== Francisella tularensis FTN_0043 (Type VI secretion system contractile sheath large subunit) [A0Q3Y9] ==

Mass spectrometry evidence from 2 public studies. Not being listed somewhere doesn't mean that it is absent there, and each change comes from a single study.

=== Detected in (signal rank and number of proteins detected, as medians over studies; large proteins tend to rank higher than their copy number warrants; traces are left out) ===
- cultured cells | #460 of 1300 (1 study)

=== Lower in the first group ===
- lpxD1 null mutant vs wild type, both at 18 °C [membrane-enriched fraction of Francisella tularensis subsp. novicida U112 cultures]: 3.5x (n=3)
- lpxD1 null mutant vs wild type, both at 21 °C [membrane-enriched fraction of Francisella tularensis subsp. novicida U112 cultures]: 5x (n=3)
- lpxD1 null mutant vs wild type, both at 25 °C [membrane-enriched fraction of Francisella tularensis subsp. novicida U112 cultures]: 7.3x (n=3)